== XP_017264825.1, 14-3-3 protein beta/alpha-1, Kryptolebias marmoratus ==

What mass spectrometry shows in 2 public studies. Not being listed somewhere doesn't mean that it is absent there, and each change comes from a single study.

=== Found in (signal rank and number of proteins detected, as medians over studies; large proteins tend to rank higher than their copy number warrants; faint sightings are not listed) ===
- forebrain | #64 of 1200 (1 study)
- brain | #200 of 810 (1 study)
- gonad | #240 of 370 (1 study)
- liver | #390 of 800 (1 study)